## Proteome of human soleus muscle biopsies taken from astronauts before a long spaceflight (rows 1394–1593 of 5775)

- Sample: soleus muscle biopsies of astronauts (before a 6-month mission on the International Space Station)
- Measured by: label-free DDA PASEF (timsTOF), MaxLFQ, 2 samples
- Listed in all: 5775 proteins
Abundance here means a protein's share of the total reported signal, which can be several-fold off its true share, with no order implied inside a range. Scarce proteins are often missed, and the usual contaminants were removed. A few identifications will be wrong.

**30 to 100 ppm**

- AACS
- ACAP2
- ADIPOQ
- ALDH1L1
- ANTXR1
- ARHGEF18
- ARHGEF40
- ARID4B
- ARMC9
- ARPC2
- ASCC2
- ATL3
- ATP6V1G1
- BCAM
- BIRC6
- BST1
- BUD13
- CALR
- CCAR1
- CD59
- CDKN2AIP
- CDYL
- CEP131
- CEP290
- CETN3
- CGGBP1
- CINP
- CLPTM1
- CMAS
- CNOT11
- COPG1
- COPS5
- COPS7A
- COPS7B
- COPS8
- COX8A
- CPPED1
- CSNK1D
- DDA1
- DDX19A
- DKC1
- DPP3
- DTNA
- DYNC1I2
- EIF2A
- EIF2S3/EIF2S3B
- ENSA
- EPN2
- FAM136A
- FAM210A
- FAM240C
- FLNB
- FRG1
- FSTL1
- FXR1
- GALNT2
- GANAB
- GPAT3
- GPC1
- GPD2
- GRB2
- GSTZ1
- GTF2F2
- GTF2H2C/GTF2H2
- HAUS6
- HDGF
- HECTD3
- HIP1R
- HLA-B
- HLCS
- HMGB2
- HNRNPA1/HNRNPA1L3/HNRNPA1L2
- HNRNPC
- HNRNPDL
- HNRNPUL2
- HP1BP3
- HSD17B8
- HSPA4
- IGLV3-9
- IKBKB
- INO80
- IPO5
- ITIH4
- ITPR3
- JCHAIN
- JPH2
- KHDRBS3
- KLC2
- LAMB2
- LIG3
- MACROH2A1
- MAPK14
- MAVS
- MCU
- MDN1
- METTL2B/METTL2A
- MFN1
- MLYCD
- MRPS14
- MTRES1
- MYH14
- MYL12A
- MYL5
- NAA50
- NAE1
- NAMPT
- NDUFB1
- NEB
- NEXN
- NFX1
- NMD3
- NOP14
- NT5C1A
- OPTN
- OS9
- OXCT1
- PALM
- PARP12
- PDK2
- PFDN4
- PGD
- PHKB
- PHLDB2
- PI4KB
- PIK3R4
- PLAC9
- PLCB1
- PLOD1
- PLS3
- PML
- PNPO
- POLD2
- PPM1B
- PPP2CB
- PPTC7
- PRKAR2B
- PRKRA
- PSMC3
- PSMD1
- PSMD11
- PSMD3
- PUDP
- QARS1
- RAB23
- RAB31
- RAD50
- RAN
- RCCD1
- RMDN1
- RNF213
- ROCK1
- RPE
- RPS18
- RPS20
- RPS3A
- RSL1D1
- RTN3
- RTRAF
- SARNP
- SDC2
- SELENOW
- SETD2
- SGCA
- SGCD
- SGPP1
- SIAE
- SIRT1
- SKIL
- SLU7
- SMG6
- SMN1
- SNX2
- SNX3
- SPOUT1
- SPTBN1
- STARD13
- STAT5B
- STK24
- STXBP6
- SUPT6H
- SURF4
- SYMPK
- SYNJ2BP
- TAF9B
- TBC1D9B
- TDP2
- THOC2
- TLK2
- TMCO3
- TMEM259
- TNPO2
- TOM1L2
- TSN
- TTC4
- TXLNG
- USP40
- VPS26B
- VPS4A
- WIPF1
- YME1L1